## XP_001928370.3 (tubulin alpha-4A chain) in Sus scrofa

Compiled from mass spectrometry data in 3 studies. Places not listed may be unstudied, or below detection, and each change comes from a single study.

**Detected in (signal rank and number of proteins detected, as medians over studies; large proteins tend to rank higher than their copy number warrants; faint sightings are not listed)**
• skeletal muscle (thigh): no. 86 of 1700 (1 study)
• skeletal muscle (upper arm): no. 86 of 1600 (1 study)
• triceps brachii muscle: no. 210 of 950 (1 study)
• skeletal muscle: no. 280 of 1800 (2 studies, 280 to 290)
• biceps femoris muscle: no. 230 of 910 (1 study)
• heart: no. 240 of 900 (1 study)

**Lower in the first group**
• differentiated vs proliferating, DMD [satellite cells isolated from skeletal muscle of 3-day-old pigs and expanded in culture]: 1.6x (n=4)